**ytrB, ABC transporter ATP-binding protein YtrB in Bacillus subtilis**

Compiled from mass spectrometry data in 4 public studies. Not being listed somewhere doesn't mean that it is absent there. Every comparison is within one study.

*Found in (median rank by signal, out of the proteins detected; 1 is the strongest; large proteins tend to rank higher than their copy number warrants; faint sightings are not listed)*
• cultured cells — #1100 of 1900 (2 studies)
• pellicle biofilm — #1400 of 2500 (1 study)

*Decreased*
• 3% ethanol (60 min) vs untreated — Bacillus subtilis PY79 wild-type cells — 2.1× (n=3)
• 3% ethanol (60 min) vs untreated, in stressosome deletion strain — Bacillus subtilis PY79 cells with clean deletion of rsbRA-rsbS and all other stressosome components — 2.1× (n=3)
• 3% ethanol (60 min) vs untreated, in rsbRA/rsbS stop-codon strain — Bacillus subtilis PY79 cells with stop codons in rsbRA and rsbS and deletion of other stressosome components — 2.3× (n=3)